**ENOPH1 (Enolase-phosphatase E1), Macaca fascicularis [I7GEI3]**

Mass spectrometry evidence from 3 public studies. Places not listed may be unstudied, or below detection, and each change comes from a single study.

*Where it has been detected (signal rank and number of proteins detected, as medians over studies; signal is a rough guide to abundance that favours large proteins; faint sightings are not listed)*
* cerebral cortex — rank 1100 of 5300 (1 study)
* spinal cord — rank 1800 of 5200 (1 study)
* liver — rank 2800 of 4300 (1 study)

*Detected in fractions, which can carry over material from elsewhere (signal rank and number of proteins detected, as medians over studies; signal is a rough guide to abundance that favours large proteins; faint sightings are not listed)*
* cerebral cortex, synaptosomes — rank 1600 of 7900 (1 study)